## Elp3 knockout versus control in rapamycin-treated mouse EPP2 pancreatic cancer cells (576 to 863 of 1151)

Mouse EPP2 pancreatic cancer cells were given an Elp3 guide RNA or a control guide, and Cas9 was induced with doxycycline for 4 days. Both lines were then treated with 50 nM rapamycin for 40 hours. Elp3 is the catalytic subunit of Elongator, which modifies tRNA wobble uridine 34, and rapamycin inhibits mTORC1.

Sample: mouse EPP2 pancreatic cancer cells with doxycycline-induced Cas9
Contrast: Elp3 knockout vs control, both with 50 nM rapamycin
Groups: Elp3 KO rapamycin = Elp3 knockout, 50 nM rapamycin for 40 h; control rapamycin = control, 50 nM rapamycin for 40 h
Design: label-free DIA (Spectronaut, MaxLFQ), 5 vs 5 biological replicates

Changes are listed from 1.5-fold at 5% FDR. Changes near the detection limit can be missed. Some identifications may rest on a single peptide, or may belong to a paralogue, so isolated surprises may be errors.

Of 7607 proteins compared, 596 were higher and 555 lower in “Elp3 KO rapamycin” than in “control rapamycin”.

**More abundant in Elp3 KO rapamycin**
Hmox1 (Heme oxygenase 1): 1.8×, 5/5 agree; Prss23 (Serine protease 23): 1.8×, 5/5 agree; Angptl2 (Angiopoietin-related protein 2): 1.8×, 5/5 agree; Dusp4 (Dual specificity protein phosphatase 4): 1.8×, 5/5 agree; Nars1 (Asparagine--tRNA ligase, cytoplasmic): 1.8×, 5/5 agree; Lrrc8d (Volume-regulated anion channel subunit LRRC8D): 1.8×, 5/5 agree; Wdr13 (WD repeat-containing protein 13): 1.8×, 5/5 agree; Golt1b (Vesicle transport protein GOT1B): 1.8×, 5/5 agree; Kdsr (3-ketodihydrosphingosine reductase): 1.8×, 5/5 agree; Pten (Phosphatidylinositol 3,4,5-trisphosphate 3-phosphatase and dual-specificity protein phosphatase PTEN): 1.8×, 5/5 agree; Tmem128 (Transmembrane protein 128): 1.8×, 4/5 agree.
Ahcyl2 (Putative adenosylhomocysteinase 3): 1.8×, 5/5 agree; Cdc42bpb (Serine/threonine-protein kinase MRCK beta): 1.8×, 5/5 agree; Rps6kc1 (Ribosomal protein S6 kinase delta-1): 1.8×, 5/5 agree; Qpctl (Glutaminyl-peptide cyclotransferase-like protein): 1.8×, 5/5 agree; Acvr1 (Activin receptor type-1): 1.8×, 5/5 agree; Ano10 (Anoctamin-10): 1.8×, 5/5 agree; Micall1 (MICAL-like protein 1): 1.8×, 5/5 agree; Epha4 (Ephrin type-A receptor 4): 1.7×, 4/5 agree; Aldh6a1 (Methylmalonate-semialdehyde/malonate-semialdehyde dehydrogenase [acylating], mitochondrial): 1.7×, 5/5 agree; Cavin1 (Caveolae-associated protein 1): 1.7×, 5/5 agree; Fmnl1 (Formin-like protein 1): 1.7×, 5/5 agree.
Cyb5r3 (NADH-cytochrome b5 reductase 3): 1.7×, 5/5 agree; Hgsnat (Heparan-alpha-glucosaminide N-acetyltransferase): 1.7×, 5/5 agree; Anxa7 (Annexin A7): 1.7×, 5/5 agree; Lrig3 (Leucine-rich repeats and immunoglobulin-like domains protein 3): 1.7×, 3/3 agree; Atp6v0d1 (V-type proton ATPase subunit d 1): 1.7×, 5/5 agree; Scamp2 (Secretory carrier-associated membrane protein 2): 1.7×, 5/5 agree; Mtx2 (Metaxin-2): 1.7×, 3/3 agree; Rimoc1 (RAB7A-interacting MON1-CCZ1 complex subunit 1): 1.7×, 5/5 agree; Pld3 (5'-3' exonuclease PLD3): 1.7×, 5/5 agree; Stard13 (StAR-related lipid transfer protein 13): 1.7×, 5/5 agree; Gas2l1 (GAS2-like protein 1): 1.7×, 5/5 agree.
P33monox (Putative monooxygenase p33MONOX): 1.7×, 5/5 agree; Hm13 (Signal peptide peptidase): 1.7×, 5/5 agree; Cyb5r1 (NADH-cytochrome b5 reductase 1): 1.7×, 5/5 agree; Galnt3 (Polypeptide N-acetylgalactosaminyltransferase 3): 1.7×, 5/5 agree; Esyt2 (Extended synaptotagmin-2): 1.7×, 5/5 agree; Helz2 (3'-5' exoribonuclease HELZ2): 1.7×, 5/5 agree; Ppp3ca (Protein phosphatase 3 catalytic subunit alpha): 1.7×, 5/5 agree; Itm2b (Integral membrane protein 2B): 1.7×, 5/5 agree; Pakap (PALM2-AKAP2 fusion protein): 1.7×, 5/5 agree; Abcc5 (ATP-binding cassette sub-family C member 5): 1.7×, 5/5 agree; Rhob (Rho-related GTP-binding protein RhoB): 1.7×, 5/5 agree.
Gramd4 (GRAM domain-containing protein 4): 1.7×, 5/5 agree; Tpbg (Trophoblast glycoprotein): 1.7×, 5/5 agree; Slc35a2 (UDP-galactose translocator): 1.7×, 4/5 agree; Acox3 (Peroxisomal acyl-coenzyme A oxidase 3): 1.7×, 4/5 agree; Acox1 (Peroxisomal acyl-coenzyme A oxidase 1): 1.7×, 5/5 agree; Kdelr1 (ER lumen protein-retaining receptor 1): 1.7×, 5/5 agree; Wdsub1 (WD repeat, SAM and U-box domain-containing protein 1): 1.7×, 5/5 agree; Cnnm4 (Metal transporter CNNM4): 1.7×, 5/5 agree; Ifi204 (Interferon-activable protein 204): 1.7×, 5/5 agree; Eogt (EGF domain-specific O-linked N-acetylglucosamine transferase): 1.7×, 5/5 agree; Ttc7a (Tetratricopeptide repeat protein 7A): 1.7×, 5/5 agree.
Map6 (Microtubule-associated protein 6): 1.7×, 4/5 agree; Tbccd1 (TBCC domain-containing protein 1): 1.7×, 4/5 agree; Atp13a1 (Endoplasmic reticulum transmembrane helix translocase): 1.7×, 5/5 agree; Cd9 (CD9 antigen): 1.7×, 5/5 agree; Wdr7 (WD repeat-containing protein 7): 1.7×, 5/5 agree; Limch1 (LIM and calponin homology domains-containing protein 1): 1.7×, 5/5 agree; Abhd14b (Putative protein-lysine deacylase ABHD14B): 1.7×, 5/5 agree; Map3k5 (Mitogen-activated protein kinase kinase kinase 5): 1.7×, 5/5 agree; Nudt18 (8-oxo-dGDP phosphatase NUDT18): 1.7×, 5/5 agree; Atp6v0a2 (V-type proton ATPase 116 kDa subunit a 2): 1.7×, 5/5 agree; Naaa (N-acylethanolamine-hydrolyzing acid amidase): 1.7×, 5/5 agree.
Sirt5 (NAD-dependent protein deacylase sirtuin-5, mitochondrial): 1.7×, 5/5 agree; Gaa (Lysosomal alpha-glucosidase): 1.7×, 5/5 agree; Lmo7 (LIM domain only 7): 1.7×, 5/5 agree; Sfxn3 (Sideroflexin-3): 1.7×, 5/5 agree; Gsn (Gelsolin): 1.7×, 5/5 agree; Fbxl20 (F-box/LRR-repeat protein 20): 1.7×, 5/5 agree; Ints6l (Integrator complex subunit 6-like): 1.7×, 5/5 agree; Elovl1 (Very long chain fatty acid elongase 1): 1.7×, 5/5 agree; Timp3 (Metalloproteinase inhibitor 3): 1.7×, 4/4 agree; Fndc3b (Fibronectin type III domain-containing protein 3B): 1.7×, 5/5 agree; Anxa3 (Annexin A3): 1.7×, 5/5 agree.
Sema4b (Semaphorin-4B): 1.7×, 5/5 agree; ENSEMBL:ENSBTAP00000007350 (taurus) similar to Complement C4-A precursor): 1.7×, 4/5 agree; Lclat1 (Lysocardiolipin acyltransferase 1): 1.7×, 5/5 agree; Yars1 (Tyrosine--tRNA ligase, cytoplasmic): 1.7×, 5/5 agree; Lgals8 (Galectin-8): 1.7×, 5/5 agree; Wdfy2 (WD repeat and FYVE domain-containing protein 2): 1.7×, 5/5 agree; Pptc7 (Protein phosphatase PTC7 homolog): 1.7×, 5/5 agree; Tln2 (Talin-2): 1.7×, 5/5 agree; Ap3m2 (AP-3 complex subunit mu-2): 1.7×, 5/5 agree; Gnpda2 (Glucosamine-6-phosphate deaminase 2): 1.7×, 5/5 agree; Prnp (Major prion protein): 1.7×, 5/5 agree.
Emb (Embigin): 1.7×, 5/5 agree; Atp9b (Probable phospholipid-transporting ATPase IIB): 1.7×, 5/5 agree; Rbm47 (RNA-binding protein 47): 1.7×, 5/5 agree; Abcb1b (ATP-dependent translocase ABCB1): 1.7×, 5/5 agree; Elavl2/Elavl4 (ELAV-like protein 2): 1.7×, 5/5 agree; Txn2 (Thioredoxin, mitochondrial): 1.7×, 5/5 agree; Actn1 (Alpha-actinin-1): 1.7×, 5/5 agree; Capn2 (Calpain-2 catalytic subunit): 1.7×, 5/5 agree; Pex1 (Peroxisomal ATPase PEX1): 1.7×, 5/5 agree; Osbpl8 (Oxysterol-binding protein-related protein 8): 1.7×, 5/5 agree; Stat5a (Signal transducer and activator of transcription 5A): 1.7×, 4/5 agree.
Prxl2a (Peroxiredoxin-like 2A): 1.7×, 5/5 agree; Nbeal1 (Neurobeachin like 1): 1.7×, 5/5 agree; Slc25a17 (Peroxisomal membrane protein PMP34): 1.7×, 5/5 agree; Vezt (Vezatin): 1.7×, 5/5 agree; Csrp2 (Cysteine and glycine-rich protein 2): 1.7×, 5/5 agree; Rab11fip5 (Rab11 family-interacting protein 5): 1.7×, 5/5 agree; Mfn2 (Mitofusin-2): 1.7×, 5/5 agree; Slc35a1 (CMP-sialic acid transporter): 1.7×, 5/5 agree; Fitm2 (Acyl-coenzyme A diphosphatase FITM2): 1.6×, 5/5 agree; Septin8 (Septin-8): 1.6×, 5/5 agree; Tars1 (Threonine--tRNA ligase 1, cytoplasmic): 1.6×, 5/5 agree.
Tmem120a (Transmembrane protein 120A): 1.6×, 5/5 agree; Manbal (Protein MANBAL): 1.6×, 5/5 agree; Pcbd2 (Pterin-4-alpha-carbinolamine dehydratase 2): 1.6×, 5/5 agree; Ahnak2 (AHNAK nucleoprotein 2): 1.6×, 5/5 agree; Lrrc8a (Volume-regulated anion channel subunit LRRC8A): 1.6×, 5/5 agree; Cox16 (Cytochrome c oxidase assembly protein COX16 homolog, mitochondrial): 1.6×, 4/5 agree; Comtd1 (Catechol O-methyltransferase domain-containing protein 1): 1.6×, 5/5 agree; Abcg2 (Broad substrate specificity ATP-binding cassette transporter ABCG2): 1.6×, 5/5 agree; Neo1 (Neogenin): 1.6×, 5/5 agree; Ca8 (Carbonic anhydrase-related protein): 1.6×, 5/5 agree; Dnaaf9 (Dynein axonemal assembly factor 9): 1.6×, 5/5 agree.
Amdhd2 (N-acetylglucosamine-6-phosphate deacetylase): 1.6×, 5/5 agree; Dpagt1 (UDP-N-acetylglucosamine--dolichyl-phosphate N-acetylglucosaminephosphotransferase): 1.6×, 5/5 agree; Sh3kbp1 (SH3 domain-containing kinase-binding protein 1): 1.6×, 5/5 agree; Akr1b8 (Aldose reductase-related protein 2): 1.6×, 5/5 agree; Vps50 (Syndetin): 1.6×, 5/5 agree; Arfgef2 (Brefeldin A-inhibited guanine nucleotide-exchange protein 2): 1.6×, 5/5 agree; Synrg (Synergin gamma): 1.6×, 5/5 agree; Prune2 (Protein prune homolog 2): 1.6×, 5/5 agree; F8a1 (40-kDa huntingtin-associated protein): 1.6×, 5/5 agree; Mcub (Calcium uniporter regulatory subunit MCUb, mitochondrial): 1.6×, 5/5 agree; Aspa (Aspartoacylase): 1.6×, 5/5 agree.
Cav2 (Caveolin-2): 1.6×, 5/5 agree; Hexa (Beta-hexosaminidase subunit alpha): 1.6×, 5/5 agree; Mindy1 (Ubiquitin carboxyl-terminal hydrolase MINDY-1): 1.6×, 5/5 agree; Selenos (Selenoprotein S): 1.6×, 4/5 agree; Sipa1l3 (Signal-induced proliferation-associated 1-like protein 3): 1.6×, 5/5 agree; Ulk3 (Serine/threonine-protein kinase ULK3): 1.6×, 5/5 agree; Srd5a3 (Polyprenal reductase): 1.6×, 5/5 agree; Cds2 (Phosphatidate cytidylyltransferase 2): 1.6×, 5/5 agree; Shmt2 (Serine hydroxymethyltransferase, mitochondrial): 1.6×, 5/5 agree; B4galt7 (Beta-1,4-galactosyltransferase 7): 1.6×, 5/5 agree; Exd2 (Exonuclease 3'-5' domain-containing protein 2): 1.6×, 5/5 agree.
Arhgef18 (Rho guanine nucleotide exchange factor 18): 1.6×, 5/5 agree.

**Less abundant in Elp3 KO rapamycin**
Chtf8 (Chromosome transmission fidelity protein 8 homolog): 1.7×, 5/5 agree; Rbbp7 (Histone-binding protein RBBP7): 1.7×, 5/5 agree; Rfxap (Regulatory factor X-associated protein): 1.7×, 4/5 agree; Apobec3 (DNA dC->dU-editing enzyme APOBEC-3): 1.7×, 5/5 agree; Imp3 (U3 small nucleolar ribonucleoprotein protein IMP3): 1.7×, 5/5 agree; Tra2b (Transformer-2 protein homolog beta): 1.7×, 5/5 agree; Cenpe (Centromere-associated protein E): 1.7×, 5/5 agree; Ccnb2 (G2/mitotic-specific cyclin-B2): 1.7×, 5/5 agree; Lrrc41 (Leucine-rich repeat-containing protein 41): 1.7×, 5/5 agree; Aven (Cell death regulator Aven): 1.7×, 4/5 agree; Pold2 (DNA polymerase delta subunit 2): 1.7×, 5/5 agree; Znrd2 (Protein ZNRD2): 1.7×, 5/5 agree; Orc6 (Origin recognition complex subunit 6): 1.7×, 5/5 agree.
Q9CQ90 (Uncharacterized protein C9orf85 homolog): 1.7×, 5/5 agree; Obi1 (ORC ubiquitin ligase 1): 1.7×, 5/5 agree; Nop14 (Nucleolar protein 14): 1.7×, 5/5 agree; Zfp212 (Zinc finger protein 212): 1.7×, 5/5 agree; Cbx2 (Chromobox protein homolog 2): 1.7×, 5/5 agree; Hnrnpc (Heterogeneous nuclear ribonucleoproteins C1/C2): 1.7×, 5/5 agree; Ess2 (Splicing factor ESS-2 homolog): 1.7×, 5/5 agree; Mier1 (Mesoderm induction early response protein 1): 1.7×, 5/5 agree; Lig1 (DNA ligase 1): 1.7×, 5/5 agree; Rpf1 (Ribosome production factor 1): 1.7×, 5/5 agree; Dnajc9 (DnaJ homolog subfamily C member 9): 1.7×, 5/5 agree; Med31 (Mediator of RNA polymerase II transcription subunit 31): 1.7×, 5/5 agree; Ezh2 (Histone-lysine N-methyltransferase EZH2): 1.7×, 5/5 agree.
Bpgm (Bisphosphoglycerate mutase): 1.7×, 5/5 agree; Cbx5 (Chromobox protein homolog 5): 1.7×, 5/5 agree; Erh (Enhancer of rudimentary homolog): 1.7×, 5/5 agree; Nsl1 (Kinetochore-associated protein NSL1 homolog): 1.7×, 5/5 agree; Tex30 (Testis-expressed protein 30): 1.7×, 5/5 agree; Srsf1 (Serine/arginine-rich splicing factor 1): 1.7×, 5/5 agree; Simc1 (SUMO-interacting motif-containing protein 1): 1.7×, 4/5 agree; Hat1 (Histone acetyltransferase type B catalytic subunit): 1.7×, 5/5 agree; Polr3g (DNA-directed RNA polymerase III subunit RPC7): 1.7×, 5/5 agree; Dna2 (DNA replication ATP-dependent helicase/nuclease DNA2): 1.7×, 5/5 agree; Zc3h13 (Zinc finger CCCH domain-containing protein 13): 1.7×, 5/5 agree; Tfrc (Transferrin receptor protein 1): 1.7×, 5/5 agree; Cpsf4 (Cleavage and polyadenylation specificity factor subunit 4): 1.7×, 5/5 agree.
Gins1 (DNA replication complex GINS protein PSF1): 1.7×, 5/5 agree; Dcaf13 (DDB1- and CUL4-associated factor 13): 1.7×, 5/5 agree; Fignl1 (Fidgetin-like protein 1): 1.7×, 5/5 agree; Pole3 (DNA polymerase epsilon subunit 3): 1.7×, 5/5 agree; Plk1 (Serine/threonine-protein kinase PLK1): 1.7×, 5/5 agree; Slbp (Histone RNA hairpin-binding protein): 1.7×, 5/5 agree; Alg14 (UDP-N-acetylglucosamine transferase subunit ALG14): 1.7×, 5/5 agree; Diaph3 (Protein diaphanous homolog 3): 1.7×, 5/5 agree; Ak6 (Adenylate kinase isoenzyme 6): 1.7×, 5/5 agree; Mlf2 (Myeloid leukemia factor 2): 1.7×, 5/5 agree; Cwc22 (Pre-mRNA-splicing factor CWC22 homolog): 1.7×, 5/5 agree; Cacybp (Calcyclin-binding protein): 1.7×, 5/5 agree; Raly (RNA-binding protein Raly): 1.7×, 5/5 agree.
Nudt16l1 (Tudor-interacting repair regulator protein): 1.7×, 5/5 agree; Cst3 (Cystatin-C): 1.7×, 5/5 agree; Tcf12 (Transcription factor 12): 1.7×, 5/5 agree; Mbtd1 (MBT domain-containing protein 1): 1.6×, 5/5 agree; Cbfa2t2 (Protein CBFA2T2): 1.6×, 5/5 agree; Kif20a (Kinesin-like protein KIF20A): 1.6×, 5/5 agree; Pomk (Protein O-mannose kinase): 1.6×, 5/5 agree; Suz12 (Polycomb protein Suz12): 1.6×, 5/5 agree; Rex1bd (Required for excision 1-B domain-containing protein): 1.6×, 5/5 agree; Snw1 (SNW domain-containing protein 1): 1.6×, 5/5 agree; Mvd (Diphosphomevalonate decarboxylase): 1.6×, 5/5 agree; Brwd1 (Bromodomain and WD repeat-containing protein 1): 1.6×, 5/5 agree; Ptrhd1 (Putative peptidyl-tRNA hydrolase PTRHD1): 1.6×, 5/5 agree.
Asf1b (Histone chaperone ASF1B): 1.6×, 5/5 agree; Noc4l (Nucleolar complex protein 4 homolog): 1.6×, 5/5 agree; Ice2 (Little elongation complex subunit 2): 1.6×, 5/5 agree; Cks1b (Cyclin-dependent kinases regulatory subunit 1): 1.6×, 5/5 agree; Castor1 (Cytosolic arginine sensor for mTORC1 subunit 1): 1.6×, 5/5 agree; Ppic (Peptidyl-prolyl cis-trans isomerase C): 1.6×, 5/5 agree; Lmo4 (LIM domain transcription factor LMO4): 1.6×, 3/3 agree; Mdc1 (Mediator of DNA damage checkpoint protein 1): 1.6×, 5/5 agree; Prr11 (Proline-rich protein 11): 1.6×, 5/5 agree; Rps19 (Small ribosomal subunit protein eS19): 1.6×, 5/5 agree; Usf1 (Upstream stimulatory factor 1): 1.6×, 5/5 agree; Fabp5 (Fatty acid-binding protein 5): 1.6×, 5/5 agree; Znf654 (Zinc finger protein 654): 1.6×, 5/5 agree.
Znf507 (Zinc finger protein 507): 1.6×, 5/5 agree; Nsd2 (Histone-lysine N-methyltransferase NSD2): 1.6×, 5/5 agree; Rbm38 (RNA-binding protein 38): 1.6×, 5/5 agree; Met (Hepatocyte growth factor receptor): 1.6×, 5/5 agree; Kctd17 (Potassium channel tetramerisation domain containing 17): 1.6×, 5/5 agree; Znf638 (Zinc finger protein 638): 1.6×, 5/5 agree; Lrp8 (Low-density lipoprotein receptor-related protein 8): 1.6×, 5/5 agree; Asf1a (Histone chaperone ASF1A): 1.6×, 5/5 agree; Cenpt (Centromere protein T): 1.6×, 5/5 agree; Cep55 (Centrosomal protein of 55 kDa): 1.6×, 5/5 agree; Zkscan3 (Zinc finger protein with KRAB and SCAN domains 3): 1.6×, 5/5 agree; Fam162a (Protein FAM162A): 1.6×, 5/5 agree; Neil3 (Endonuclease 8-like 3): 1.6×, 5/5 agree.
Cox7c (Cytochrome c oxidase subunit 7C, mitochondrial): 1.6×, 5/5 agree; Ppig (Peptidyl-prolyl cis-trans isomerase G): 1.6×, 5/5 agree; Ncapd3 (Condensin-2 complex subunit D3): 1.6×, 5/5 agree; Fanci (Fanconi anemia group I protein homolog): 1.6×, 5/5 agree; Iws1 (Protein IWS1 homolog): 1.6×, 5/5 agree; Rwdd2b (RWD domain-containing protein 2B): 1.6×, 5/5 agree; Xpo4 (Exportin-4): 1.6×, 5/5 agree; Pbx3 (Pre-B-cell leukemia transcription factor 3): 1.6×, 3/3 agree; Itgb3bp (Centromere protein R): 1.6×, 3/3 agree; Gins4 (DNA replication complex GINS protein SLD5): 1.6×, 5/5 agree; Knop1 (Lysine-rich nucleolar protein 1): 1.6×, 5/5 agree; Mif4gd (MIF4G domain-containing protein): 1.6×, 5/5 agree; Snapc4 (snRNA-activating protein complex subunit 4): 1.6×, 5/5 agree.
Ube2s (Ubiquitin-conjugating enzyme E2 S): 1.6×, 5/5 agree; Nt5dc2 (5'-nucleotidase domain containing 2): 1.6×, 5/5 agree; Brca1 (Breast cancer type 1 susceptibility protein homolog): 1.6×, 5/5 agree; Tox4 (TOX high mobility group box family member 4): 1.6×, 5/5 agree; Bdp1 (Transcription factor TFIIIB component B'' homolog): 1.6×, 5/5 agree; Ncapg2 (Condensin-2 complex subunit G2): 1.6×, 5/5 agree; Aar2 (Protein AAR2 homolog): 1.6×, 5/5 agree; Rnf138 (E3 ubiquitin-protein ligase RNF138): 1.6×, 4/4 agree; Pih1d1 (PIH1 domain-containing protein 1): 1.6×, 5/5 agree; Hmmr (Hyaluronan mediated motility receptor): 1.6×, 5/5 agree; Kif22 (Kinesin-like protein KIF22): 1.6×, 5/5 agree; Dnmt1 (DNA (cytosine-5)-methyltransferase 1): 1.6×, 5/5 agree; Senp6 (Sentrin-specific protease 6): 1.6×, 5/5 agree.
Itpkb (Kinase): 1.6×, 5/5 agree; Nudt1 (Oxidized purine nucleoside triphosphate hydrolase): 1.6×, 5/5 agree; Pbx2 (Pre-B-cell leukemia transcription factor 2): 1.6×, 5/5 agree; Skp1 (S-phase kinase-associated protein 1): 1.6×, 5/5 agree; Pinx1 (PIN2/TERF1-interacting telomerase inhibitor 1): 1.6×, 5/5 agree; Knl1 (Outer kinetochore KNL1 complex subunit KNL1): 1.6×, 5/5 agree; Clstn1 (Calsyntenin-1): 1.6×, 5/5 agree; Ercc6l (DNA excision repair protein ERCC-6-like): 1.6×, 5/5 agree; Coil (Coilin): 1.6×, 5/5 agree; Kctd20 (BTB/POZ domain-containing protein KCTD20): 1.6×, 3/3 agree; Mrnip (MRN complex-interacting protein): 1.6×, 5/5 agree; Gtf3a (Transcription factor IIIA): 1.6×, 5/5 agree; Nol11 (Nucleolar protein 11): 1.6×, 5/5 agree.
Rps6ka1 (Ribosomal protein S6 kinase alpha-1): 1.6×, 5/5 agree; Rad51 (DNA repair protein RAD51 homolog 1): 1.6×, 5/5 agree; Rfc2 (Replication factor C subunit 2): 1.6×, 5/5 agree; Cdca8 (Borealin): 1.6×, 5/5 agree; Nup37 (Nucleoporin Nup37): 1.6×, 5/5 agree; Mettl8 (tRNA N(3)-cytidine methyltransferase METTL8, mitochondrial): 1.6×, 5/5 agree; Tspan4 (Tetraspanin-4): 1.6×, 3/3 agree; Crnkl1 (Crooked neck-like protein 1): 1.6×, 5/5 agree; Mphosph6 (M-phase phosphoprotein 6): 1.6×, 5/5 agree; Med7 (Mediator of RNA polymerase II transcription subunit 7): 1.6×, 4/4 agree; Pms1 (PMS1 homolog 1, mismatch repair system component): 1.6×, 5/5 agree; Msh6 (DNA mismatch repair protein Msh6): 1.6×, 5/5 agree; Qrich1 (Transcriptional regulator QRICH1): 1.6×, 5/5 agree.
Clk3 (Dual specificity protein kinase CLK3): 1.6×, 5/5 agree.